# VAT1, Vesicle amine transport 1 in Equus caballus

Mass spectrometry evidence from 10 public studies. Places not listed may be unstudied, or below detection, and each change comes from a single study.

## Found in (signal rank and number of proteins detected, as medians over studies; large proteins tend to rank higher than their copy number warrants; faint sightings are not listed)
* endometrium — no. 160 of 2000 (1 study)
* myofibroblasts — no. 260 of 3200 (1 study)
* common digital extensor tendon — no. 300 of 3800 (1 study)
* superficial digital flexor tendon — no. 370 of 4600 (1 study)
* articular cartilage — no. 310 of 3000 (1 study)
* synovial fluid — no. 150 of 670 (1 study)
* deep digital flexor tendon — no. 390 of 3900 (1 study)
* seminal plasma — no. 280 of 550 (1 study)
* dental pulp — no. 370 of 880 (1 study)
* left ventricle — no. 890 of 4500 (1 study)
* right ventricle — no. 920 of 4600 (1 study)
* right atrium — no. 1100 of 3900 (2 studies, 610 to 1700)
* left atrium — no. 1000 of 3100 (3 studies, 930 to 1700)